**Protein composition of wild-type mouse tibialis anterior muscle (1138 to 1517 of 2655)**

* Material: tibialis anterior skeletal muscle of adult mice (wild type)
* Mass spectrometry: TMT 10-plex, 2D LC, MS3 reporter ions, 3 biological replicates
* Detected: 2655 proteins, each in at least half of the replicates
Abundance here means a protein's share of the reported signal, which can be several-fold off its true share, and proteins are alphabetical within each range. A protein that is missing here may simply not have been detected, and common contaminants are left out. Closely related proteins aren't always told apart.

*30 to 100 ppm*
* Ap2b1 – AP-2 complex subunit beta [Q9DBG3]
* Cap1 – Adenylyl cyclase-associated protein 1 [P40124]
* Cilp2 – Cartilage intermediate layer protein 2 [D3Z7H8]
* Coro1c – Coronin-1C [Q9WUM4]
* Crkl – Crk-like protein [P47941]
* Csnk1a1 – Casein kinase I isoform alpha [Q8BK63]
* Csnk2a1 – Casein kinase II subunit alpha [Q60737]
* Cyb5a – Cytochrome b5 [P56395]
* Dusp23 – Dual specificity protein phosphatase 23 [Q6NT99]
* Gpx3 – Glutathione peroxidase 3 [P46412]
* Hagh – Hydroxyacylglutathione hydrolase, mitochondrial [Q99KB8]
* Hdhd5 – Haloacid dehalogenase-like hydrolase domain-containing 5 [Q91WM2]
* Hectd1 – E3 ubiquitin-protein ligase HECTD1 [Q69ZR2]
* Hnrnpul2 – Heterogeneous nuclear ribonucleoprotein U-like protein 2 [Q00PI9]
* Hp1bp3 – Heterochromatin protein 1-binding protein 3 [Q3TEA8]
* Hsd17b8 – (3R)-3-hydroxyacyl-CoA dehydrogenase [P50171]
* Lmnb2 – Lamin-B2 [P21619]
* Lypla2 – Acyl-protein thioesterase 2 [Q9WTL7]
* Mpc1 – Mitochondrial pyruvate carrier 1 [P63030]
* Nomo1 – BOS complex subunit NOMO1 [Q6GQT9]
* Nt5c1a – Cytosolic 5'-nucleotidase 1A [A3KFX0]
* Pdk1 – [Pyruvate dehydrogenase (acetyl-transferring)] kinase isozyme 1, mitochondrial [Q8BFP9]
* Pgm5 – Phosphoglucomutase-like protein 5 [Q8BZF8]
* Picalm – Phosphatidylinositol-binding clathrin assembly protein [Q7M6Y3]
* Ppp1r2 – Protein phosphatase inhibitor 2 [Q9DCL8]
* Prune1 – Exopolyphosphatase PRUNE1 [Q8BIW1]
* Psmb6 – Proteasome subunit beta type-6 [Q60692]
* Psmd9 – 26S proteasome non-ATPase regulatory subunit 9 [Q9CR00]
* Rnf123 – E3 ubiquitin-protein ligase RNF123 [Q5XPI3]
* Rpl30 – Large ribosomal subunit protein eL30 [P62889]
* Rps4x – Small ribosomal subunit protein eS4 [P62702]
* S100a10 – Protein S100-A10 [P08207]
* Stt3a – Dolichyl-diphosphooligosaccharide--protein glycosyltransferase subunit STT3A [P46978]
* Timm8b – Mitochondrial import inner membrane translocase subunit Tim8 B [P62077]
* Tmed9 – Transmembrane emp24 domain-containing protein 9 [Q99KF1]
* Tsg101 – Tumor susceptibility gene 101 protein [Q61187]
* Ubac1 – Ubiquitin-associated domain-containing protein 1 [Q8VDI7]
* Xpnpep1 – Xaa-Pro aminopeptidase 1 [Q6P1B1]

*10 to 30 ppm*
* Abcd3 – ATP-binding cassette sub-family D member 3 [P55096]
* Abcf2 – ATP-binding cassette sub-family F member 2 [Q99LE6]
* Ablim2 – Actin-binding LIM protein 2 [Q8BL65]
* Acaa1a – 3-ketoacyl-CoA thiolase A, peroxisomal [Q921H8]
* Ace – Angiotensin-converting enzyme [P09470]
* Acot9 – Acyl-coenzyme A thioesterase 9, mitochondrial [Q9R0X4]
* Acox1 – Peroxisomal acyl-coenzyme A oxidase 1 [Q9R0H0]
* Acsl3 – Fatty acid CoA ligase Acsl3 [Q9CZW4]
* Actr3 – Actin-related protein 3 [Q99JY9]
* Adprhl1 – Inactive ADP-ribosyltransferase ARH2 [Q8BGK2]
* Afg1l – AFG1-like ATPase [Q3V384]
* Afm – Afamin [O89020]
* Aimp2 – Aminoacyl tRNA synthase complex-interacting multifunctional protein 2 [Q8R010]
* Akap1 – A-kinase anchor protein 1, mitochondrial [O08715]
* Akr7a2 – Aflatoxin B1 aldehyde reductase member 2 [Q8CG76]
* Akt2 – RAC-beta serine/threonine-protein kinase [Q60823]
* Aldoart2 – Fructose-bisphosphate aldolase [A6ZI47]
* Ano10 – Anoctamin-10 [Q8BH79]
* Anp32a – Acidic leucine-rich nuclear phosphoprotein 32 family member A [O35381]
* Anxa7 – Annexin A7 [Q07076]
* Aoc3 – Amine oxidase [copper-containing] 3 [O70423]
* Ap1b1 – AP-1 complex subunit beta-1 [O35643]
* Ap2a1 – AP-2 complex subunit alpha-1 [P17426]
* Ap2m1 – AP-2 complex subunit mu [P84091]
* Api5 – Apoptosis inhibitor 5 [O35841]
* Apoc1 – Apolipoprotein C-I [P34928]
* Aqp1 – Aquaporin-1 [Q02013]
* Arcn1 – Coatomer subunit delta [Q5XJY5]
* Arfgap2 – ADP-ribosylation factor GTPase-activating protein 2 [Q99K28]
* Arih1 – E3 ubiquitin-protein ligase ARIH1 [Q9Z1K5]
* Arpc2 – Actin-related protein 2/3 complex subunit 2 [Q9CVB6]
* Arpc4 – Actin-related protein 2/3 complex subunit 4 [P59999]
* Arpc5 – Actin-related protein 2/3 complex subunit 5 [Q9CPW4]
* As3mt – Arsenite methyltransferase [Q91WU5]
* Atp2a2 – Sarcoplasmic/endoplasmic reticulum calcium ATPase 2 [O55143]
* Atp6v1b2 – V-type proton ATPase subunit B, brain isoform [P62814]
* Atpaf1 – ATP synthase mitochondrial F1 complex assembly factor 1 [Q811I0]
* Bcam – Basal cell adhesion molecule [Q9R069]
* Bckdha – 2-oxoisovalerate dehydrogenase subunit alpha, mitochondrial [P50136]
* Bola1 – BolA-like protein 1 [Q9D8S9]
* Bzw1 – eIF5-mimic protein 2 [Q9CQC6]
* C030006K11Rik – UPF0598 protein C8orf82 homolog [Q8VE95]
* Cacybp – Calcyclin-binding protein [Q9CXW3]
* Capza1 – F-actin-capping protein subunit alpha-1 [P47753]
* Cars1 – Cysteine--tRNA ligase, cytoplasmic [Q9ER72]
* Ccdc43 – Coiled-coil domain-containing protein 43 [Q9CR29]
* Cdipt – CDP-diacylglycerol--inositol 3-phosphatidyltransferase [Q8VDP6]
* Cdnf – Cerebral dopamine neurotrophic factor [Q8CC36]
* Cenpv – Centromere protein V [Q9CXS4]
* Cfh – Complement factor H [P06909]
* Cisd2 – CDGSH iron-sulfur domain-containing protein 2 [Q9CQB5]
* Clic1 – Chloride intracellular channel protein 1 [Q9Z1Q5]
* Clic4 – Chloride intracellular channel protein 4 [Q9QYB1]
* Cluh – Clustered mitochondria protein homolog [Q5SW19]
* Cma1 – Chymase [P21844]
* Cnp – 2',3'-cyclic-nucleotide 3'-phosphodiesterase [P16330]
* Coa3 – Cytochrome c oxidase assembly factor 3 homolog, mitochondrial [Q9D2R6]
* Cobl – Protein cordon-bleu [Q5NBX1]
* Col14a1 – Collagen alpha-1(XIV) chain [Q80X19]
* Col3a1 – Collagen alpha-1(III) chain [P08121]
* Copg1 – Coatomer subunit gamma-1 [Q9QZE5]
* Cops7a – COP9 signalosome complex subunit 7a [Q9CZ04]
* Cops8 – COP9 signalosome complex subunit 8 [Q8VBV7]
* Coq10a – Coenzyme Q10A [E9Q3H6]
* Coro1b – Coronin-1B [Q9WUM3]
* Cpped1 – Serine/threonine-protein phosphatase CPPED1 [Q8BFS6]
* Crip2 – Cysteine-rich protein 2 [Q9DCT8]
* Csnk2b – Casein kinase II subunit beta [P67871]
* Csrp1 – Cysteine and glycine-rich protein 1 [P97315]
* Ctbp1 – C-terminal-binding protein 1 [O88712]
* Ctnna1 – Catenin alpha-1 [P26231]
* Cul1 – Cullin-1 [Q9WTX6]
* Cul3 – Cullin-3 [Q9JLV5]
* Cul4a – Cullin-4A [Q3TCH7]
* Cyb5b – Cytochrome b5 type B [Q9CQX2]
* Cyp27a1 – Sterol 26-hydroxylase, mitochondrial [Q9DBG1]
* Cyrib – CYFIP-related Rac1 interactor B [Q921M7]
* Dap3 – Small ribosomal subunit protein mS29 [Q9ER88]
* Dcaf8 – DDB1- and CUL4-associated factor 8 [Q8N7N5]
* Dcakd – Dephospho-CoA kinase domain-containing protein [Q8BHC4]
* Ddx39b – Spliceosome RNA helicase Ddx39b [Q9Z1N5]
* Dhx15 – ATP-dependent RNA helicase DHX15 [O35286]
* Dnajb5 – DnaJ homolog subfamily B member 5 [O89114]
* Dnajc11 – DnaJ homolog subfamily C member 11 [Q5U458]
* Dnm2 – Dynamin-2 [P39054]
* Dpp9 – Dipeptidyl peptidase 9 [Q8BVG4]
* Dpt – Dermatopontin [Q9QZZ6]
* Dst – Dystonin [Q91ZU6]
* Edf1 – Endothelial differentiation-related factor 1 [Q9JMG1]
* Eif2b1 – Translation initiation factor eIF2B subunit alpha [Q99LC8]
* Eif3d – Eukaryotic translation initiation factor 3 subunit D [O70194]
* Eif3f – Eukaryotic translation initiation factor 3 subunit F [Q9DCH4]
* Eif3h – Eukaryotic translation initiation factor 3 subunit H [Q91WK2]
* Eif3i – Eukaryotic translation initiation factor 3 subunit I [Q9QZD9]
* Eif4b – Eukaryotic translation initiation factor 4B [Q8BGD9]
* Eif4e – Eukaryotic translation initiation factor 4E [P63073]
* Eif5b – Eukaryotic translation initiation factor 5B [Q05D44]
* Emc2 – ER membrane protein complex subunit 2 [Q9CRD2]
* Entpd1 – Ectonucleoside triphosphate diphosphohydrolase 1 [P55772]
* Epdr1 – Mammalian ependymin-related protein 1 [Q99M71]
* Ephx1 – Epoxide hydrolase 1 [Q9D379]
* Epm2a – Laforin [Q9WUA5]
* Erap1 – Endoplasmic reticulum aminopeptidase 1 [Q9EQH2]
* Eri3 – ERI1 exoribonuclease 3 [Q8C460]
* F13a1 – Coagulation factor XIII A chain [Q8BH61]
* F2 – Prothrombin [P19221]
* Fam210a – Protein FAM210A [Q8BGY7]
* Farsa – Phenylalanine--tRNA ligase alpha subunit [Q8C0C7]
* Fbxo40 – F-box only protein 40 [P62932]
* Fdx1 – Adrenodoxin, mitochondrial [P46656]
* Fitm2 – Acyl-coenzyme A diphosphatase FITM2 [P59266]
* Fkbp5 – Peptidyl-prolyl cis-trans isomerase FKBP5 [Q64378]
* Flad1 – FAD synthase [Q8R123]
* Flot2 – Flotillin-2 [Q60634]
* Fscn1 – Fascin [Q61553]
* Fxn – Frataxin, mitochondrial [O35943]
* G3bp1 – Ras GTPase-activating protein-binding protein 1 [P97855]
* Gaa – Lysosomal alpha-glucosidase [P70699]
* Ganab – Neutral alpha-glucosidase AB [Q8BHN3]
* Gcsh – Glycine cleavage system H protein, mitochondrial [Q91WK5]
* Gda – Guanine deaminase [Q9R111]
* Gfm2 – Ribosome-releasing factor 2, mitochondrial [Q8R2Q4]
* Glrx5 – Glutaredoxin-related protein 5, mitochondrial [Q80Y14]
* Gls – Glutaminase kidney isoform, mitochondrial [D3Z7P3]
* Gmps – GMP synthase [glutamine-hydrolyzing] [Q3THK7]
* Gnai2 – Guanine nucleotide-binding protein G(i) subunit alpha-2 [P08752]
* Gnb1 – Guanine nucleotide-binding protein G(I)/G(S)/G(T) subunit beta-1 [P62874]
* Gnpda1 – Glucosamine-6-phosphate deaminase 1 [O88958]
* Gpcpd1 – Glycerophosphocholine phosphodiesterase GPCPD1 [Q8C0L9]
* Gps1 – COP9 signalosome complex subunit 1 [Q99LD4]
* Gspt1 – Eukaryotic peptide chain release factor GTP-binding subunit ERF3A [Q8R050]
* Gstm4 – Glutathione S-transferase Mu 4 [Q8R5I6]
* Gstt1 – Glutathione S-transferase theta-1 [Q64471]
* Hk1 – Hexokinase-1 [P17710]
* Hnrnpd – Heterogeneous nuclear ribonucleoprotein D0 [Q60668]
* Hnrnpf – Heterogeneous nuclear ribonucleoprotein F [Q9Z2X1]
* Homer1 – Homer protein homolog 1 [Q9Z2Y3]
* Hp – Haptoglobin [Q61646]
* Hspa12b – Heat shock 70 kDa protein 12B [Q9CZJ2]
* Hspa2 – Heat shock-related 70 kDa protein 2 [P17156]
* Htra2 – Serine protease HTRA2, mitochondrial [Q9JIY5]
* Huwe1 – E3 ubiquitin-protein ligase HUWE1 [Q7TMY8]
* Ighg1 – Ig gamma-1 chain C region, membrane-bound form [P01869]
* Ighg2b – Immunoglobulin heavy constant gamma 2B [P01867]
* Ilf2 – Interleukin enhancer-binding factor 2 [Q9CXY6]
* Impdh2 – Inosine-5'-monophosphate dehydrogenase 2 [P24547]
* Inmt – Indolethylamine N-methyltransferase [P40936]
* Inppl1 – Phosphatidylinositol 3,4,5-trisphosphate 5-phosphatase 2 [Q6P549]
* Isca2 – Iron-sulfur cluster assembly 2 homolog, mitochondrial [Q9DCB8]
* Itih1 – Inter-alpha-trypsin inhibitor heavy chain H1 [Q61702]
* Itih2 – Inter-alpha-trypsin inhibitor heavy chain H2 [Q61703]
* Itih3 – Inter-alpha-trypsin inhibitor heavy chain H3 [Q61704]
* Klhl31 – Kelch-like protein 31 [Q8BWA5]
* Kpna4 – Importin subunit alpha-3 [O35343]
* Kyat3 – Kynurenine--oxoglutarate transaminase 3 [Q71RI9]
* Lactb – Serine beta-lactamase-like protein LACTB, mitochondrial [Q9EP89]
* Lamp2 – Lysosome-associated membrane glycoprotein 2 [P17047]
* Lamtor1 – Ragulator complex protein LAMTOR1 [Q9CQ22]
* Lancl1 – Glutathione S-transferase LANCL1 [O89112]
* Lancl2 – LanC-like protein 2 [Q9JJK2]
* Lcp1 – Plastin-2 [Q61233]
* Lgalsl – Galectin-related protein [Q8VED9]
* Lhpp – Phospholysine phosphohistidine inorganic pyrophosphate phosphatase [Q9D7I5]
* Limch1 – LIM and calponin homology domains-containing protein 1 [Q3UH68]
* Ly6c1 – Lymphocyte antigen 6C1 [P0CW02]
* Macroh2a2 – Core histone macro-H2A.2 [Q8CCK0]
* Maip1 – m-AAA protease-interacting protein 1, mitochondrial [Q8BHE8]
* Maoa – Amine oxidase [flavin-containing] A [Q64133]
* Map2k2 – Dual specificity mitogen-activated protein kinase kinase 2 [Q63932]
* Map2k3 – Dual specificity mitogen-activated protein kinase kinase 3 [O09110]
* Map3k20 – Mitogen-activated protein kinase kinase kinase 20 [Q9ESL4]
* Mapkapk2 – MAP kinase-activated protein kinase 2 [P49138]
* Mapre1 – Microtubule-associated protein RP/EB family member 1 [Q61166]
* Mapre2 – Microtubule-associated protein RP/EB family member 2 [Q8R001]
* Mapre3 – Microtubule-associated protein RP/EB family member 3 [Q6PER3]
* Mars1 – Methionine--tRNA ligase, cytoplasmic [Q68FL6]
* Mat2a – S-adenosylmethionine synthase isoform type-2 [Q3THS6]
* Mecr – Enoyl-[acyl-carrier-protein] reductase, mitochondrial [Q9DCS3]
* Metap1 – Methionine aminopeptidase 1 [Q8BP48]
* Metap2 – Methionine aminopeptidase 2 [O08663]
* Mettl7a1 – MCG20149, isoform CRA_a [Q8C6B0]
* Mgll – Monoglyceride lipase [O35678]
* Mif – Macrophage migration inhibitory factor [P34884]
* Mix23 – Protein MIX23 [Q8R3Q6]
* Mob2 – MOB kinase activator 2 [Q8VI63]
* Mpc2 – Mitochondrial pyruvate carrier 2 [Q9D023]
* Mrpl37 – Large ribosomal subunit protein mL37 [Q921S7]
* Mrps22 – Small ribosomal subunit protein mS22 [Q9CXW2]
* Mrps30 – Large ribosomal subunit protein mL65 [Q9D0G0]
* Msrb2 – Methionine-R-sulfoxide reductase B2, mitochondrial [Q78J03]
* mt-Nd2 – NADH-ubiquinone oxidoreductase chain 2 [P03893]
* Mtap – S-methyl-5'-thioadenosine phosphorylase [Q9CQ65]
* Mtm1 – Myotubularin [Q9Z2C5]
* Mybbp1a – Myb-binding protein 1A [Q7TPV4]
* Myh13 – Myosin, heavy polypeptide 13, skeletal muscle [B1AR69]
* Myl10 – Myosin regulatory light chain 10 [Q62082]
* Myl9 – Myosin regulatory light polypeptide 9 [Q9CQ19]
* Nae1 – NEDD8-activating enzyme E1 regulatory subunit [Q8VBW6]
* Nans – N-acetylneuraminate-9-phosphate synthase [Q99J77]
* Nap1l1 – Nucleosome assembly protein 1-like 1 [P28656]
* Ncln – BOS complex subunit NCLN [Q8VCM8]
* Ndrg1 – Protein NDRG1 [Q62433]
* Ndufaf1 – Complex I intermediate-associated protein 30, mitochondrial [Q9CWX2]
* Ndufaf3 – NADH dehydrogenase [ubiquinone] 1 alpha subcomplex assembly factor 3 [Q9JKL4]
* Ndufaf5 – Arginine-hydroxylase NDUFAF5, mitochondrial [A2APY7]
* Ndufb6 – NADH dehydrogenase [ubiquinone] 1 beta subcomplex subunit 6 [Q3UIU2]
* Nedd8 – Ubiquitin-like protein NEDD8 [P29595]
* Nenf – Neudesin [Q9CQ45]
* Nlrx1 – NLR family member X1 [Q3TL44]
* Nmnat3 – Nicotinamide/nicotinic acid mononucleotide adenylyltransferase 3 [Q99JR6]
* Nmral1 – NmrA-like family domain-containing protein 1 [Q8K2T1]
* Nono – Non-POU domain-containing octamer-binding protein [Q99K48]
* Npepl1 – Probable aminopeptidase NPEPL1 [Q6NSR8]
* Nqo2 – Ribosyldihydronicotinamide dehydrogenase [quinone] [Q9JI75]
* Ociad1 – OCIA domain-containing protein 1 [Q9CRD0]
* Pacsin2 – Protein kinase C and casein kinase substrate in neurons protein 2 [Q9WVE8]
* Pak2 – Serine/threonine-protein kinase PAK 2 [Q8CIN4]
* Parvb – Beta-parvin [Q9ES46]
* Pcbp2 – Poly(rC)-binding protein 2 [Q61990]
* Pcyt2 – Ethanolamine-phosphate cytidylyltransferase [Q922E4]
* Pdia4 – Protein disulfide-isomerase A4 [P08003]
* Pdlim1 – PDZ and LIM domain protein 1 [O70400]
* Pfdn2 – Prefoldin subunit 2 [O70591]
* Pfdn5 – Prefoldin subunit 5 [Q9WU28]
* Pgam1 – Phosphoglycerate mutase 1 [Q9DBJ1]
* Pgls – 6-phosphogluconolactonase [Q9CQ60]
* Phospho1 – Phosphoethanolamine/phosphocholine phosphatase [Q8R2H9]
* Pm20d2 – Xaa-Arg dipeptidase [A3KG59]
* Pmm2 – Phosphomannomutase 2 [Q9Z2M7]
* Podxl – Podocalyxin [Q9R0M4]
* Pon2 – Serum paraoxonase/arylesterase 2 [Q62086]
* Por – NADPH--cytochrome P450 reductase [P37040]
* Ppic – Peptidyl-prolyl cis-trans isomerase C [P30412]
* Ppm1a – Protein phosphatase 1A [P49443]
* Ppme1 – Protein phosphatase methylesterase 1 [Q8BVQ5]
* Ppp1ca – Serine/threonine-protein phosphatase PP1-alpha catalytic subunit [P62137]
* Ppp1cb – Serine/threonine-protein phosphatase PP1-beta catalytic subunit [P62141]
* Ppp2r2a – Serine/threonine-protein phosphatase 2A 55 kDa regulatory subunit B alpha isoform [Q6P1F6]
* Ppp6c – Serine/threonine-protein phosphatase 6 catalytic subunit [Q9CQR6]
* Prkacb – cAMP-dependent protein kinase catalytic subunit beta [P68181]
* Prkcsh – Glucosidase 2 subunit beta [O08795]
* Prorsd1 – Prolyl-tRNA synthetase associated domain-containing protein 1 [Q9D820]
* Psmd5 – 26S proteasome non-ATPase regulatory subunit 5 [Q8BJY1]
* Psmd7 – 26S proteasome non-ATPase regulatory subunit 7 [P26516]
* Psme2 – Proteasome activator complex subunit 2 [P97372]
* Ptpa – Serine/threonine-protein phosphatase 2A activator [P58389]
* Ptpn11 – Tyrosine-protein phosphatase non-receptor type 11 [P35235]
* Ptrh2 – Peptidyl-tRNA hydrolase 2, mitochondrial [Q8R2Y8]
* Pxn – Paxillin [Q8VI36]
* Rab11b – Ras-related protein Rab-11B [P46638]
* Rab14 – Ras-related protein Rab-14 [Q91V41]
* Rab21 – Ras-related protein Rab-21 [P35282]
* Rabggta – Geranylgeranyl transferase type-2 subunit alpha [Q9JHK4]
* Rac1 – Ras-related C3 botulinum toxin substrate 1 [P63001]
* Ranbp1 – Ran-specific GTPase-activating protein [P34022]
* Rap1b – Ras-related protein Rap-1b [Q99JI6]
* Rap1gds1 – Rap1 GTPase-GDP dissociation stimulator 1 [E9Q912]
* Rdh14 – Retinol dehydrogenase 14 [Q9ERI6]
* Rfk – Riboflavin kinase [Q8CFV9]
* Rnpep – Aminopeptidase B [Q8VCT3]
* Rpl10 – Large ribosomal subunit protein uL16 [Q6ZWV3]
* Rpl19 – Large ribosomal subunit protein eL19 [P84099]
* Rpl26 – Large ribosomal subunit protein uL24 [P61255]
* Rpl32 – Large ribosomal subunit protein eL32 [P62911]
* Rpl35 – Large ribosomal subunit protein uL29 [Q6ZWV7]
* Rpl35a – Large ribosomal subunit protein eL33 [O55142]
* Rpl36 – Large ribosomal subunit protein eL36 [P47964]
* Rpl7a – Large ribosomal subunit protein eL8 [P12970]
* Rpl8 – Large ribosomal subunit protein uL2 [P62918]
* Rps14 – Small ribosomal subunit protein uS11 [P62264]
* Rps28 – Small ribosomal subunit protein eS28 [P62858]
* S100a11 – Protein S100-A11 [P50543]
* Scrn2 – Secernin-2 [Q8VCA8]
* Sec23a – Protein transport protein Sec23A [Q01405]
* Sec62 – Translocation protein SEC62 [Q8BU14]
* Selenbp1 – Methanethiol oxidase [P17563]
* Selenow – Selenoprotein W [P63300]
* Sephs1 – Selenide, water dikinase 1 [Q8BH69]
* Septin7 – Septin-7 [O55131]
* Serpina1d – Alpha-1-antitrypsin 1-4 [Q00897]
* Serpinb1a – Leukocyte elastase inhibitor A [Q9D154]
* Serpinf1 – Pigment epithelium-derived factor [P97298]
* Serpinf2 – Alpha-2-antiplasmin [Q61247]
* Sf3b3 – Splicing factor 3B subunit 3 [Q921M3]
* Sfxn3 – Sideroflexin-3 [Q91V61]
* Sgcb – Beta-sarcoglycan [P82349]
* Sgcg – Gamma-sarcoglycan [P82348]
* Sh3kbp1 – SH3 domain-containing kinase-binding protein 1 [Q8R550]
* Shmt2 – Serine hydroxymethyltransferase, mitochondrial [Q9CZN7]
* Sirt5 – NAD-dependent protein deacylase sirtuin-5, mitochondrial [Q8K2C6]
* Slc2a4 – Solute carrier family 2, facilitated glucose transporter member 4 [P14142]
* Slc44a2 – Choline transporter-like protein 2 [Q8BY89]
* Smtn – Smoothelin [Q921U8]
* Smtnl1 – Smoothelin-like protein 1 [Q99LM3]
* Sncg – Gamma-synuclein [Q9Z0F7]
* Snrpd3 – Small nuclear ribonucleoprotein Sm D3 [P62320]
* Snx2 – Sorting nexin-2 [Q9CWK8]
* Sord – Sorbitol dehydrogenase [Q64442]
* Spag9 – C-Jun-amino-terminal kinase-interacting protein 4 [Q58A65]
* Sri – Sorcin [Q6P069]
* Stat5b – Signal transducer and activator of transcription 5B [P42232]
* Strn3 – Striatin-3 [Q9ERG2]
* Stt3b – Dolichyl-diphosphooligosaccharide--protein glycosyltransferase subunit STT3B [Q3TDQ1]
* Sub1 – Activated RNA polymerase II transcriptional coactivator p15 [P11031]
* Surf4 – Surfeit locus protein 4 [Q64310]
* Svil – Supervillin [Q8K4L3]
* Sypl1 – Synaptophysin-like protein 1 [O09117]
* Tapt1 – Transmembrane anterior posterior transformation protein 1 [Q4VBD2]
* Tardbp – TAR DNA-binding protein 43 [Q921F2]
* Tars1 – Threonine--tRNA ligase 1, cytoplasmic [Q9D0R2]
* Tatdn1 – Deoxyribonuclease TATDN1 [Q6P8M1]
* Tbrg4 – FAST kinase domain-containing protein 4 [Q91YM4]
* Timm23 – Mitochondrial import inner membrane translocase subunit Tim23 [Q9WTQ8]
* Timm50 – Mitochondrial import inner membrane translocase subunit TIM50 [Q9D880]
* Timm8a1 – Mitochondrial import inner membrane translocase subunit Tim8 A [Q9WVA2]
* Tmem126a – Transmembrane protein 126A [Q9D8Y1]
* Tmem143 – Transmembrane protein 143 [Q8VD26]
* Tmem38b – Trimeric intracellular cation channel type B [Q9DAV9]
* Tmpo – Lamina-associated polypeptide 2, isoforms alpha/zeta [Q61033]
* Tmx3 – Protein disulfide-isomerase TMX3 [Q8BXZ1]
* Tollip – Toll-interacting protein [Q9QZ06]
* Tomm20 – Mitochondrial import receptor subunit TOM20 homolog [Q9DCC8]
* Tomm34 – Mitochondrial import receptor subunit TOM34 [Q9CYG7]
* Tor1aip1 – Torsin-1A-interacting protein 1 [Q921T2]
* Tpp1 – Tripeptidyl-peptidase 1 [O89023]
* Tst – Thiosulfate sulfurtransferase [P52196]
* Ttr – Transthyretin [P07309]
* Txlnb – Beta-taxilin [Q8VBT1]
* Txn2 – Thioredoxin, mitochondrial [P97493]
* Txndc5 – Thioredoxin domain-containing protein 5 [Q91W90]
* Txnrd2 – Thioredoxin reductase 2, mitochondrial [Q9JLT4]
* Ube2b – Ubiquitin-conjugating enzyme E2 B [P63147]
* Ucp3 – Putative mitochondrial transporter UCP3 [P56501]
* Ufd1 – Ubiquitin recognition factor in ER-associated degradation protein 1 [P70362]
* Uqcc2 – Ubiquinol-cytochrome c reductase complex assembly factor 2 [Q9CQY6]
* Uros – Uroporphyrinogen-III synthase [P51163]
* Usp4 – Ubiquitin carboxyl-terminal hydrolase 4 [P35123]
* Usp47 – Ubiquitin carboxyl-terminal hydrolase 47 [Q8BY87]
* Utrn – Utrophin [E9Q6R7]
* Vbp1 – Prefoldin subunit 3 [P61759]
* Ybx1 – Y-box-binding protein 1 [P62960]
* Zbtb8os – Protein archease [Q505B7]